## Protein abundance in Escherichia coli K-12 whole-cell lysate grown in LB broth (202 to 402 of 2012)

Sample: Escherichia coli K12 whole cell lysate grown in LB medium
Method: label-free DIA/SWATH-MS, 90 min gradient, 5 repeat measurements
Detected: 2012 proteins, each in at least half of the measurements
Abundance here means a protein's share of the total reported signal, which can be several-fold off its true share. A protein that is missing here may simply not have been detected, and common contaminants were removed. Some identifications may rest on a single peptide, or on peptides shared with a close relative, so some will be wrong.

rank	symbol	description	share (%)
202	htpG	Chaperone protein HtpG	0.091
203	lysS	Lysine--tRNA ligase	0.091
204	glmS	Glutamine--fructose-6-phosphate aminotransferase [isomerizing]	0.09
205	slp	Outer membrane protein Slp	0.089
206	slyD	FKBP-type peptidyl-prolyl cis-trans isomerase SlyD	0.087
207	yqjD	Uncharacterized protein YqjD	0.086
208	gadC	Glutamate/gamma-aminobutyrate antiporter	0.086
209	oppD	Oligopeptide transport ATP-binding protein OppD	0.086
210	galU	UTP--glucose-1-phosphate uridylyltransferase	0.085
211	pepQ	Xaa-Pro dipeptidase	0.085
212	accD	Acetyl-coenzyme A carboxylase carboxyl transferase subunit beta	0.084
213	pyrG	CTP synthase	0.084
214	serS	Serine--tRNA ligase	0.083
215	infC	Translation initiation factor IF-3	0.083
216	acs	Acetyl-coenzyme A synthetase	0.083
217	pfkA	ATP-dependent 6-phosphofructokinase isozyme 1	0.083
218	grxC	Glutaredoxin 3	0.083
219	hdeA	Acid stress chaperone HdeA	0.082
220	pepB	Peptidase B	0.082
221	pheS	Phenylalanine--tRNA ligase alpha subunit	0.081
222	ptsI	Phosphoenolpyruvate-protein phosphotransferase	0.081
223	sdhD	Succinate dehydrogenase hydrophobic membrane anchor subunit	0.081
224	asnC	Regulatory protein AsnC	0.081
225	lpp	Major outer membrane lipoprotein Lpp	0.08
226	ftnA	Bacterial non-heme ferritin	0.08
227	hslU	ATP-dependent protease ATPase subunit HslU	0.079
228	uspG	Universal stress protein UP12	0.079
229	rraA	Regulator of ribonuclease activity A	0.078
230	tmaR	Pole-localizer protein TmaR	0.077
231	fbp	Fructose-1,6-bisphosphatase class 1	0.077
232	nuoC	NADH-quinone oxidoreductase subunit C/D	0.077
233	mdoG	Glucans biosynthesis protein G	0.076
234	nuoG	NADH-quinone oxidoreductase subunit G	0.076
235	maeA	NAD-dependent malic enzyme	0.076
236	acnA	Aconitate hydratase A	0.075
237	ompR	DNA-binding dual transcriptional regulator OmpR	0.075
238	wrbA	NAD(P)H dehydrogenase (quinone)	0.074
239	yaeH	UPF0325 protein YaeH	0.074
240	dapA	4-hydroxy-tetrahydrodipicolinate synthase	0.073
241	putA	Bifunctional protein PutA	0.073
242	pheA	Bifunctional chorismate mutase/prephenate dehydratase	0.073
243	accA	Acetyl-coenzyme A carboxylase carboxyl transferase subunit alpha	0.073
244	adhE	Bifunctional aldehyde-alcohol dehydrogenase AdhE	0.072
245	gatZ	D-tagatose-1,6-bisphosphate aldolase subunit GatZ	0.072
246	yggE	Uncharacterized protein YggE	0.072
247	gpt	Xanthine-guanine phosphoribosyltransferase	0.072
248	ppiB	Peptidyl-prolyl cis-trans isomerase B	0.071
249	hdeB	Acid stress chaperone HdeB	0.071
250	yajQ	Nucleotide-binding protein YajQ	0.07
251	bcp	Peroxiredoxin Bcp	0.07
252	rho	Transcription termination factor Rho	0.07
253	flu	Antigen 43	0.07
254	bipA	Large ribosomal subunit assembly factor BipA	0.07
255	asnB	Asparagine synthetase B [glutamine-hydrolyzing]	0.069
256	nusA	Transcription termination/antitermination protein NusA	0.069
257	ftsZ	Cell division protein FtsZ	0.069
258	accC	Biotin carboxylase	0.069
259	lon	Lon protease	0.069
260	speA	Biosynthetic arginine decarboxylase	0.069
261	rpiA	Ribose-5-phosphate isomerase A	0.068
262	rng	Ribonuclease G	0.068
263	ftsH	ATP-dependent zinc metalloprotease FtsH	0.067
264	degP	Periplasmic serine endoprotease DegP	0.066
265	elaB	Protein ElaB	0.066
266	kbl	2-amino-3-ketobutyrate coenzyme A ligase	0.066
267	hemL	Glutamate-1-semialdehyde 2,1-aminomutase	0.066
268	gyrA	DNA gyrase subunit A	0.065
269	proS	Proline--tRNA ligase	0.065
270	crl	Sigma factor-binding protein Crl	0.065
271	iscU	Iron-sulfur cluster assembly scaffold protein IscU	0.065
272	rpmF	Large ribosomal subunit protein bL32	0.065
273	pta	Phosphate acetyltransferase	0.064
274	efp	Elongation factor P	0.064
275	tolC	Outer membrane protein TolC	0.064
276	ppc	Phosphoenolpyruvate carboxylase	0.063
277	recA	Protein RecA	0.063
278	gltI	Glutamate/aspartate import solute-binding protein	0.063
279	jayE	Putative protein JayE	0.062
280	ileS	Isoleucine--tRNA ligase	0.062
281	rpoZ	DNA-directed RNA polymerase subunit omega	0.062
282	hchA	Protein/nucleic acid deglycase 1	0.062
283	araG	Arabinose import ATP-binding protein AraG	0.062
284	acrA	Multidrug efflux pump subunit AcrA	0.062
285	rfbA	Glucose-1-phosphate thymidylyltransferase 1	0.062
286	purB	Adenylosuccinate lyase	0.061
287	serA	D-3-phosphoglycerate dehydrogenase	0.061
288	sspA	Stringent starvation protein A	0.061
289	fabH	Beta-ketoacyl-[acyl-carrier-protein] synthase III	0.061
290	ychF	Ribosome-binding ATPase YchF	0.06
291	ycaC	Probable hydrolase YcaC	0.06
292	bfr	Bacterioferritin	0.06
293	pgi	Glucose-6-phosphate isomerase	0.06
294	serC	Phosphoserine aminotransferase	0.06
295	tpiA	Triosephosphate isomerase	0.06
296	trpS	Tryptophan--tRNA ligase	0.06
297	fabZ	3-hydroxyacyl-[acyl-carrier-protein] dehydratase FabZ	0.059
298	clpP	ATP-dependent Clp protease proteolytic subunit	0.058
299	udp	Uridine phosphorylase	0.057
300	dadA	D-amino acid dehydrogenase	0.057
301	kbp	Potassium binding protein Kbp	0.057
302	apt	Adenine phosphoribosyltransferase	0.056
303	fklB	FKBP-type 22 kDa peptidyl-prolyl cis-trans isomerase	0.056
304	ygfZ	tRNA-modifying protein YgfZ	0.056
305	fdoG	Formate dehydrogenase-O major subunit	0.055
306	tsx	Nucleoside-specific channel-forming protein Tsx	0.055
307	grxB	Glutaredoxin 2	0.054
308	valS	Valine--tRNA ligase	0.054
309	bamA	Outer membrane protein assembly factor BamA	0.053
310	purE	N5-carboxyaminoimidazole ribonucleotide mutase	0.053
311	gltX	Glutamate--tRNA ligase	0.053
312	yeaD	Putative glucose-6-phosphate 1-epimerase	0.053
313	yihD	Protein YihD	0.052
314	hinT	Purine nucleoside phosphoramidase	0.052
315	mtnN	5'-methylthioadenosine/S-adenosylhomocysteine nucleosidase	0.051
316	uspE	Universal stress protein E	0.051
317	nrdA	Ribonucleoside-diphosphate reductase 1 subunit alpha	0.051
318	hldD	ADP-L-glycero-D-manno-heptose-6-epimerase	0.051
319	galF	UTP--glucose-1-phosphate uridylyltransferase	0.05
320	ybeL	Uncharacterized protein YbeL	0.05
321	ghrB	Glyoxylate/hydroxypyruvate reductase B	0.05
322	dksA	RNA polymerase-binding transcription factor DksA	0.049
323	rne	Ribonuclease E	0.049
324	ydjA	Putative NAD(P)H nitroreductase YdjA	0.049
325	metG	Methionine--tRNA ligase	0.048
326	sra	Stationary-phase-induced ribosome-associated protein	0.048
327	rpmA	Large ribosomal subunit protein bL27	0.048
328	yjbJ	UPF0337 protein YjbJ	0.048
329	panC	Pantothenate synthetase	0.048
330	ribE	6,7-dimethyl-8-ribityllumazine synthase	0.048
331	zapB	Cell division protein ZapB	0.047
332	nuoF	NADH-quinone oxidoreductase subunit F	0.047
333	gabT	4-aminobutyrate aminotransferase GabT	0.047
334	gpr	L-glyceraldehyde 3-phosphate reductase	0.047
335	pyrC	Dihydroorotase	0.047
336	gyrB	DNA gyrase subunit B	0.047
337	glpQ	Glycerophosphodiester phosphodiesterase, periplasmic	0.046
338	rplW	Large ribosomal subunit protein uL23	0.046
339	yahO	Uncharacterized protein YahO	0.046
340	lepA	Elongation factor 4	0.045
341	erpA	Iron-sulfur cluster insertion protein ErpA	0.045
342	metK	S-adenosylmethionine synthase	0.045
343	pyrB	Aspartate carbamoyltransferase catalytic subunit	0.045
344	gatA	PTS system galactitol-specific EIIA component	0.044
345	accB	Biotin carboxyl carrier protein of acetyl-CoA carboxylase	0.044
346	phoP	Transcriptional regulatory protein PhoP	0.044
347	manX	PTS system mannose-specific EIIAB component	0.044
348	map	Methionine aminopeptidase	0.044
349	pgm	Phosphoglucomutase	0.044
350	glyQ	Glycine--tRNA ligase alpha subunit	0.044
351	prfB	Peptide chain release factor RF2	0.044
352	rpoD	RNA polymerase sigma factor RpoD	0.043
353	tdh	L-threonine 3-dehydrogenase	0.043
354	panB	3-methyl-2-oxobutanoate hydroxymethyltransferase	0.043
355	rcsB	Transcriptional regulatory protein RcsB	0.043
356	dadX	Alanine racemase, catabolic	0.043
357	trpB	Tryptophan synthase beta chain	0.043
358	ptsH	Phosphocarrier protein HPr	0.042
359	fimA	Type-1 fimbrial protein, A chain	0.042
360	add	Adenosine deaminase	0.042
361	nuoE	NADH-quinone oxidoreductase subunit E	0.042
362	zapG	Z-ring associated protein G	0.042
363	bamC	Outer membrane protein assembly factor BamC	0.042
364	ribC	Riboflavin synthase	0.042
365	nfsB	Oxygen-insensitive NAD(P)H nitroreductase	0.041
366	mscS	Small-conductance mechanosensitive channel	0.041
367	carB	Carbamoyl phosphate synthase large chain	0.041
368	malM	Maltose operon periplasmic protein	0.04
369	glgC	Glucose-1-phosphate adenylyltransferase	0.04
370	can	Carbonic anhydrase 2	0.039
371	ybaY	Uncharacterized lipoprotein YbaY	0.039
372	selD	Selenide, water dikinase	0.039
373	rpe	Ribulose-phosphate 3-epimerase	0.039
374	yicC	Endoribonuclease YicC	0.039
375	gnsB	Protein GnsB	0.039
376	ybeD	UPF0250 protein YbeD	0.039
377	ppiD	Periplasmic chaperone PpiD	0.039
378	rpsN	Small ribosomal subunit protein uS14	0.039
379	purF	Amidophosphoribosyltransferase	0.038
380	yfgD	Uncharacterized protein YfgD	0.038
381	glcB	Malate synthase G	0.038
382	secY	Protein translocase subunit SecY	0.038
383	glf	UDP-galactopyranose mutase	0.038
384	sseA	3-mercaptopyruvate sulfurtransferase	0.038
385	gstA	Glutathione S-transferase GstA	0.037
386	hisS	Histidine--tRNA ligase	0.037
387	nusG	Transcription termination/antitermination protein NusG	0.037
388	katE	Catalase HPII	0.037
389	ahpF	Alkyl hydroperoxide reductase subunit F	0.037
390	dmlA	D-malate dehydrogenase [decarboxylating]	0.037
391	pntA	NAD(P) transhydrogenase subunit alpha	0.037
392	yajG	Uncharacterized lipoprotein YajG	0.037
393	ddlA	D-alanine--D-alanine ligase A	0.036
394	zwf	Glucose-6-phosphate 1-dehydrogenase	0.036
395	pyrI	Aspartate carbamoyltransferase regulatory chain	0.036
396	ompF	Outer membrane porin F	0.036
397	ackA	Acetate kinase	0.036
398	folD	Bifunctional protein FolD	0.036
399	prlC	Oligopeptidase A	0.035
400	murA	UDP-N-acetylglucosamine 1-carboxyvinyltransferase	0.035
401	moaB	Molybdenum cofactor biosynthesis protein B	0.035
402	ybgI	GTP cyclohydrolase 1 type 2 homolog	0.035